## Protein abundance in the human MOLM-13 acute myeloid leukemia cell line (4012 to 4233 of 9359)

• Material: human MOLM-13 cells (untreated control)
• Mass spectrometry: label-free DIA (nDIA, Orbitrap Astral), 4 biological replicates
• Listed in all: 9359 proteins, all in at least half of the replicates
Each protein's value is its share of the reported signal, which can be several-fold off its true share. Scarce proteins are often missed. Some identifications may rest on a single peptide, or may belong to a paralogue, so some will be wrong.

| gene | description | abundance (ppm) | found in |
| --- | --- | --- | --- |
| RIOK1 | Serine/threonine-protein kinase RIO1 | 28 | 4/4 |
| GNL3L | Guanine nucleotide-binding protein-like 3-like protein | 28 | 4/4 |
| TBC1D17 | TBC1 domain family member 17 | 28 | 4/4 |
| TUBGCP4 | Gamma-tubulin complex component 4 | 28 | 4/4 |
| AAMDC | Mth938 domain-containing protein | 28 | 4/4 |
| POLR3C | DNA-directed RNA polymerase III subunit RPC3 | 28 | 4/4 |
| PHC3 | Polyhomeotic-like protein 3 | 28 | 4/4 |
| FNDC3A | Fibronectin type-III domain-containing protein 3A | 28 | 4/4 |
| VPS51 | Vacuolar protein sorting-associated protein 51 homolog | 28 | 4/4 |
| FANCD2 | Fanconi anemia group D2 protein | 28 | 4/4 |
| SKA3 | Spindle and kinetochore-associated protein 3 | 28 | 4/4 |
| PPFIBP1 | Liprin-beta-1 | 28 | 4/4 |
| BICD2 | Protein bicaudal D homolog 2 | 28 | 4/4 |
| SNX4 | Sorting nexin-4 | 28 | 4/4 |
| ALG1 | Chitobiosyldiphosphodolichol beta-mannosyltransferase | 28 | 4/4 |
| POLR2J2 | DNA-directed RNA polymerase II subunit RPB11-b1 | 28 | 4/4 |
| STAMBPL1 | AMSH-like protease | 27 | 4/4 |
| SUGP1 | SURP and G-patch domain-containing protein 1 | 27 | 4/4 |
| MRPL30 | Large ribosomal subunit protein uL30m | 27 | 4/4 |
| UNC119B | Protein unc-119 homolog B | 27 | 4/4 |
| RABEPK | Rab9 effector protein with kelch motifs | 27 | 4/4 |
| PLA2G4A | Cytosolic phospholipase A2 | 27 | 4/4 |
| VTI1B | Vesicle transport through interaction with t-SNAREs homolog 1B | 27 | 4/4 |
| CTSL | Procathepsin L | 27 | 4/4 |
| WRNIP1 | ATPase WRNIP1 | 27 | 4/4 |
| SAMD1 | Sterile alpha motif domain-containing protein 1 | 27 | 4/4 |
| FADD | FAS-associated death domain protein | 27 | 4/4 |
| SHKBP1 | SH3KBP1-binding protein 1 | 27 | 4/4 |
| HERC2 | E3 ubiquitin-protein ligase HERC2 | 27 | 4/4 |
| WDR55 | WD repeat-containing protein 55 | 27 | 4/4 |
| GCC1 | GRIP and coiled-coil domain-containing protein 1 | 27 | 4/4 |
| BCL10 | B-cell lymphoma/leukemia 10 | 27 | 4/4 |
| PFKFB4 | 6-phosphofructo-2-kinase/fructose-2,6-bisphosphatase 4 | 27 | 4/4 |
| SIRT6 | NAD-dependent protein deacylase sirtuin-6 | 27 | 4/4 |
| GLE1 | mRNA export factor GLE1 | 27 | 4/4 |
| SLC7A6 | Y+L amino acid transporter 2 | 27 | 4/4 |
| CARNMT1 | Carnosine N-methyltransferase | 27 | 4/4 |
| SHC1 | SHC-transforming protein 1 | 27 | 4/4 |
| CCNB2 | G2/mitotic-specific cyclin-B2 | 27 | 4/4 |
| PPP4R2 | Serine/threonine-protein phosphatase 4 regulatory subunit 2 | 27 | 4/4 |
| MCOLN3 | Mucolipin-3 | 27 | 4/4 |
| MKRN2 | E3 ubiquitin-protein ligase makorin-2 | 27 | 4/4 |
| HMG20A | High mobility group protein 20A | 27 | 4/4 |
| SPINT1 | Kunitz-type protease inhibitor 1 | 27 | 4/4 |
| RAB8B | Ras-related protein Rab-8B | 27 | 4/4 |
| MED14 | Mediator of RNA polymerase II transcription subunit 14 | 27 | 4/4 |
| H6PD | GDH/6PGL endoplasmic bifunctional protein | 27 | 4/4 |
| ACP2 | Lysosomal acid phosphatase | 27 | 4/4 |
| LDAF1 | Lipid droplet assembly factor 1 | 27 | 4/4 |
| KRAS | GTPase KRas | 27 | 4/4 |
| TTF2 | Transcription termination factor 2 | 27 | 4/4 |
| STAT2 | Signal transducer and activator of transcription 2 | 27 | 4/4 |
| UBB/UBC | Polyubiquitin-B | 27 | 4/4 |
| TAP2 | Antigen peptide transporter 2 | 27 | 4/4 |
| SLC1A3 | Excitatory amino acid transporter 1 | 27 | 4/4 |
| ANLN | Anillin | 27 | 4/4 |
| SLC39A10 | Zinc transporter ZIP10 | 27 | 4/4 |
| GATB | Glutamyl-tRNA(Gln) amidotransferase subunit B, mitochondrial | 27 | 4/4 |
| DST | Dystonin | 27 | 4/4 |
| STX10 | Syntaxin-10 | 27 | 4/4 |
| PHPT1 | 14 kDa phosphohistidine phosphatase | 27 | 4/4 |
| LAMP5 | Lysosome-associated membrane glycoprotein 5 | 27 | 4/4 |
| KIF23 | Kinesin-like protein KIF23 | 27 | 4/4 |
| PURB | Transcriptional regulator protein Pur-beta | 27 | 4/4 |
| TRIM22 | E3 ubiquitin-protein ligase TRIM22 | 27 | 4/4 |
| IKBKG | NF-kappa-B essential modulator | 27 | 4/4 |
| KLHL6 | Kelch-like protein 6 | 27 | 4/4 |
| DLGAP5 | Disks large-associated protein 5 | 27 | 4/4 |
| INTS8 | Integrator complex subunit 8 | 27 | 4/4 |
| SCML2 | Sex comb on midleg-like protein 2 | 27 | 4/4 |
| NUDT4B | Diphosphoinositol polyphosphate phosphohydrolase NUDT4B | 27 | 4/4 |
| PLEKHO2 | Pleckstrin homology domain-containing family O member 2 | 27 | 4/4 |
| GNB4 | Guanine nucleotide-binding protein subunit beta-4 | 27 | 4/4 |
| MT-ND5 | NADH-ubiquinone oxidoreductase chain 5 | 27 | 4/4 |
| SDF4 | 45 kDa calcium-binding protein | 27 | 4/4 |
| FBXL12 | F-box/LRR-repeat protein 12 | 27 | 4/4 |
| WDR48 | WD repeat-containing protein 48 | 27 | 4/4 |
| NCAPD3 | Condensin-2 complex subunit D3 | 27 | 4/4 |
| RRAS | Ras-related protein R-Ras | 27 | 4/4 |
| SLC4A2 | Anion exchange protein 2 | 27 | 4/4 |
| UQCC5 | Ubiquinol-cytochrome c reductase complex assembly factor 5 | 27 | 4/4 |
| FN3K | Fructosamine-3-kinase | 27 | 4/4 |
| CDC45 | Cell division control protein 45 homolog | 27 | 4/4 |
| UBE2E1 | Ubiquitin-conjugating enzyme E2 E1 | 27 | 4/4 |
| MTHFS | 5-formyltetrahydrofolate cyclo-ligase | 27 | 4/4 |
| SLC25A15 | Mitochondrial ornithine transporter 1 | 27 | 4/4 |
| OGFOD3 | 2-oxoglutarate and iron-dependent oxygenase domain-containing protein 3 | 27 | 4/4 |
| ITGB5 | Integrin beta-5 | 27 | 4/4 |
| GON7 | EKC/KEOPS complex subunit GON7 | 27 | 4/4 |
| NMI | N-myc-interactor | 27 | 4/4 |
| SLC39A11 | Zinc transporter ZIP11 | 27 | 4/4 |
| ITSN1 | Intersectin-1 | 27 | 4/4 |
| GPT2 | Alanine aminotransferase 2 | 27 | 4/4 |
| MT-ND3 | NADH-ubiquinone oxidoreductase chain 3 | 27 | 4/4 |
| USE1 | Vesicle transport protein USE1 | 27 | 4/4 |
| MPHOSPH8 | M-phase phosphoprotein 8 | 27 | 4/4 |
| PDPK2P | Putative 3-phosphoinositide-dependent protein kinase 2 | 27 | 4/4 |
| FHIP2A | FHF complex subunit HOOK interacting protein 2A | 27 | 4/4 |
| YJU2 | Splicing factor YJU2 | 27 | 4/4 |
| HSD11B2 | 11-beta-hydroxysteroid dehydrogenase type 2 | 27 | 4/4 |
| NEDD1 | Protein NEDD1 | 26 | 4/4 |
| Mgu | Uroporphyrinogen-III synthase | 26 | 4/4 |
| PPP1R2B | Protein phosphatase inhibitor 2 family member B | 26 | 4/4 |
| AP1G2 | AP-1 complex subunit gamma-like 2 | 26 | 4/4 |
| UFSP2 | Ufm1-specific protease 2 | 26 | 4/4 |
| MANBA | Beta-mannosidase | 26 | 4/4 |
| ELL | RNA polymerase II elongation factor ELL | 26 | 4/4 |
| COMMD7 | COMM domain-containing protein 7 | 26 | 4/4 |
| ANKRD27 | Ankyrin repeat domain-containing protein 27 | 26 | 4/4 |
| MPO | Myeloperoxidase | 26 | 4/4 |
| ERAL1 | GTPase Era, mitochondrial | 26 | 4/4 |
| CPQ | Carboxypeptidase Q | 26 | 4/4 |
| SIL1 | Nucleotide exchange factor SIL1 | 26 | 4/4 |
| TM9SF1 | Transmembrane 9 superfamily member 1 | 26 | 4/4 |
| PINX1 | PIN2/TERF1-interacting telomerase inhibitor 1 | 26 | 4/4 |
| FAM210A | Protein FAM210A | 26 | 4/4 |
| TRMT11 | tRNA (guanine(10)-N(2))-methyltransferase TRMT11 | 26 | 4/4 |
| POP5 | Ribonuclease P/MRP protein subunit POP5 | 26 | 4/4 |
| DDX19B | ATP-dependent RNA helicase DDX19B | 26 | 4/4 |
| HARS2 | Histidine--tRNA ligase, mitochondrial | 26 | 4/4 |
| PRKAG2 | 5'-AMP-activated protein kinase subunit gamma-2 | 26 | 4/4 |
| WAPL | Wings apart-like protein homolog | 26 | 4/4 |
| ABCD2 | ATP-binding cassette sub-family D member 2 | 26 | 4/4 |
| ZNF706 | Zinc finger protein 706 | 26 | 4/4 |
| CAB39L | Calcium-binding protein 39-like | 26 | 4/4 |
| ADO | 2-aminoethanethiol dioxygenase | 26 | 4/4 |
| ANKS1A | Ankyrin repeat and SAM domain-containing protein 1A | 26 | 4/4 |
| CIT | Citron Rho-interacting kinase | 26 | 4/4 |
| TRUB1 | Pseudouridylate synthase TRUB1 | 26 | 4/4 |
| ALG6 | Dolichyl pyrophosphate Man9GlcNAc2 alpha-1,3-glucosyltransferase | 26 | 4/4 |
| GNPAT | Dihydroxyacetone phosphate acyltransferase | 26 | 4/4 |
| SASS6 | Spindle assembly abnormal protein 6 homolog | 26 | 4/4 |
| SFXN4 | Sideroflexin-4 | 26 | 4/4 |
| PIEZO1 | Piezo-type mechanosensitive ion channel component 1 | 26 | 4/4 |
| PRKAR2B | cAMP-dependent protein kinase type II-beta regulatory subunit | 26 | 4/4 |
| MYO9B | Unconventional myosin-IXb | 26 | 4/4 |
| RAB6D | Ras-related protein Rab-6D | 26 | 4/4 |
| SPTY2D1 | Protein SPT2 homolog | 26 | 4/4 |
| GMNN | Geminin | 26 | 4/4 |
| GATC | Glutamyl-tRNA(Gln) amidotransferase subunit C, mitochondrial | 26 | 4/4 |
| RCE1 | CAAX prenyl protease 2 | 26 | 4/4 |
| C11orf98 | Uncharacterized protein C11orf98 | 26 | 4/4 |
| C11orf68 | UPF0696 protein C11orf68 | 26 | 4/4 |
| PCYOX1L | Prenylcysteine oxidase 1-like | 26 | 4/4 |
| POLR2I | DNA-directed RNA polymerase II subunit RPB9 | 26 | 4/4 |
| DDX60 | Probable ATP-dependent RNA helicase DDX60 | 26 | 4/4 |
| ZNF592 | Zinc finger protein 592 | 26 | 4/4 |
| CTU1 | Cytoplasmic tRNA 2-thiolation protein 1 | 26 | 4/4 |
| CEBPA | CCAAT/enhancer-binding protein alpha | 26 | 4/4 |
| PLGRKT | Plasminogen receptor (KT) | 26 | 4/4 |
| KRI1 | Protein KRI1 homolog | 26 | 4/4 |
| IGFBP7 | Insulin-like growth factor-binding protein 7 | 26 | 4/4 |
| ARL5A | ADP-ribosylation factor-like protein 5A | 26 | 4/4 |
| BUD13 | BUD13 homolog | 26 | 4/4 |
| MFSD1 | Lysosomal dipeptide transporter MFSD1 | 26 | 4/4 |
| CNBP | CCHC-type zinc finger nucleic acid binding protein | 26 | 4/4 |
| THNSL1 | Threonine synthase-like 1 | 26 | 4/4 |
| C9orf78 | Splicing factor C9orf78 | 26 | 4/4 |
| SLC38A2 | Sodium-coupled neutral amino acid symporter 2 | 26 | 4/4 |
| OTULIN | Ubiquitin thioesterase otulin | 26 | 4/4 |
| NDUFAF1 | Complex I intermediate-associated protein 30, mitochondrial | 26 | 4/4 |
| LRRFIP2 | Leucine-rich repeat flightless-interacting protein 2 | 26 | 4/4 |
| ACTR10 | Actin-related protein 10 | 26 | 4/4 |
| UBR1 | E3 ubiquitin-protein ligase UBR1 | 26 | 4/4 |
| HIP1 | Huntingtin-interacting protein 1 | 26 | 4/4 |
| ITPRID2 | Protein ITPRID2 | 26 | 4/4 |
| TIMM10 | Mitochondrial import inner membrane translocase subunit Tim10 | 26 | 4/4 |
| NIBAN1 | Protein Niban 1 | 26 | 4/4 |
| CLC | Galectin-10 | 26 | 4/4 |
| TDP1 | Tyrosyl-DNA phosphodiesterase 1 | 26 | 4/4 |
| MED16 | Mediator of RNA polymerase II transcription subunit 16 | 26 | 4/4 |
| COMMD1 | COMM domain-containing protein 1 | 26 | 4/4 |
| MAFG | Transcription factor MafG | 26 | 4/4 |
| INTS6 | Integrator complex subunit 6 | 26 | 4/4 |
| STRN3 | Striatin-3 | 26 | 4/4 |
| SLC33A1 | Acetyl-coenzyme A transporter 1 | 26 | 4/4 |
| TRAPPC8 | Trafficking protein particle complex subunit 8 | 26 | 4/4 |
| ETV6 | Transcription factor ETV6 | 25 | 4/4 |
| MARK2 | Serine/threonine-protein kinase MARK2 | 25 | 4/4 |
| DPH1 | 2-(3-amino-3-carboxypropyl)histidine synthase subunit 1 | 25 | 4/4 |
| AURKB | Aurora kinase B | 25 | 4/4 |
| ARRDC1 | Arrestin domain-containing protein 1 | 25 | 4/4 |
| ARL11 | ADP-ribosylation factor-like protein 11 | 25 | 4/4 |
| SIRPA | Tyrosine-protein phosphatase non-receptor type substrate 1 | 25 | 4/4 |
| SUMF1 | Formylglycine-generating enzyme | 25 | 4/4 |
| MAGOH | Protein mago nashi homolog | 25 | 4/4 |
| PCYT1A | Choline-phosphate cytidylyltransferase A | 25 | 4/4 |
| MGA | MAX gene-associated protein | 25 | 4/4 |
| PEX5 | Peroxisomal targeting signal 1 receptor | 25 | 4/4 |
| TMEM192 | Transmembrane protein 192 | 25 | 4/4 |
| FCF1 | rRNA-processing protein FCF1 homolog | 25 | 4/4 |
| FUCA2 | Plasma alpha-L-fucosidase | 25 | 4/4 |
| MT-ND4 | NADH-ubiquinone oxidoreductase chain 4 | 25 | 4/4 |
| BAG3 | BAG family molecular chaperone regulator 3 | 25 | 4/4 |
| RSRC1 | Serine/Arginine-related protein 53 | 25 | 4/4 |
| REXO4 | RNA exonuclease 4 | 25 | 4/4 |
| MAPK10 | Mitogen-activated protein kinase 10 | 25 | 4/4 |
| AAK1 | AP2-associated protein kinase 1 | 25 | 4/4 |
| STAT5B | Signal transducer and activator of transcription 5B | 25 | 4/4 |
| NGDN | Neuroguidin | 25 | 4/4 |
| ARFGAP3 | ADP-ribosylation factor GTPase-activating protein 3 | 25 | 4/4 |
| ZNF22 | Zinc finger protein 22 | 25 | 4/4 |
| NUSAP1 | Nucleolar and spindle-associated protein 1 | 25 | 4/4 |
| DENND3 | DENN domain-containing protein 3 | 25 | 4/4 |
| THG1L | Probable tRNA(His) guanylyltransferase | 25 | 4/4 |
| VPS39 | Vam6/Vps39-like protein | 25 | 4/4 |
| PTPN2 | Tyrosine-protein phosphatase non-receptor type 2 | 25 | 4/4 |
| ZFHX2 | Zinc finger homeobox protein 2 | 25 | 3/4 |
| AKT1 | RAC-alpha serine/threonine-protein kinase | 25 | 4/4 |
| MCM3AP | Germinal-center associated nuclear protein | 25 | 4/4 |
| MRPL27 | Large ribosomal subunit protein bL27m | 25 | 4/4 |
| STAG1 | Cohesin subunit SA-1 | 25 | 4/4 |
| CMTR1 | Cap-specific mRNA (nucleoside-2'-O-)-methyltransferase 1 | 25 | 4/4 |
| MED17 | Mediator of RNA polymerase II transcription subunit 17 | 25 | 4/4 |
| ZMYM3 | Zinc finger MYM-type protein 3 | 25 | 4/4 |
| CABS1 | Calcium-binding and spermatid-specific protein 1 | 25 | 4/4 |
| CC2D1A | Coiled-coil and C2 domain-containing protein 1A | 25 | 4/4 |
| SFSWAP | Splicing factor, suppressor of white-apricot homolog | 25 | 4/4 |
| HEATR5B | HEAT repeat-containing protein 5B | 25 | 4/4 |
| TACC3 | Transforming acidic coiled-coil-containing protein 3 | 25 | 4/4 |
| SOS1 | Son of sevenless homolog 1 | 25 | 4/4 |
| NT5C3A | Cytosolic 5'-nucleotidase 3A | 25 | 4/4 |